# Nicotinate-nucleotide pyrophosphorylase (nadC), Pseudomonas putida

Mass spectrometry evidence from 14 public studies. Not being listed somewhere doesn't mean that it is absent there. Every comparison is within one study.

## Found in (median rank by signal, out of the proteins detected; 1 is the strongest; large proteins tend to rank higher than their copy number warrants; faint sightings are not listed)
  cultured cells | #630 of 2000 (13 studies, middle half 530 to 730)

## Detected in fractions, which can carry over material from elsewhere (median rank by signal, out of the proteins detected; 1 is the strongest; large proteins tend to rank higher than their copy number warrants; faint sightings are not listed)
  cultured cells, membranes | #430 of 2400 (1 study)

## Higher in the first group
  Pseudomonas putida KT2440 wild-type cells carrying plasmid pTE518; 1 g/L isoprenol vs glucose: 1.6x (n=2)
  Pseudomonas putida KT2440 wild-type cells carrying plasmid pTE518; 2 g/L isoprenol vs glucose: 1.8x (n=2)

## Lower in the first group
  engineered Pseudomonas putida KT2440 strain grown in M9 minimal medium; p-coumarate added to D-alanine and L-malate vs D-alanine and L-malate alone: 1.8x (n=3)
  Pseudomonas putida KT2440 engineered strain 2595; 48 h vs 8 h in deepwell plates: 2.1x (n=3)
  genome-reduced Pseudomonas putida KT2440 SEM1.4 cells grown on acetate minimal medium; gacA E197K and fabB L77P double mutant vs parental strain, both grown in 100 mM acetate: 1.6x (n=4)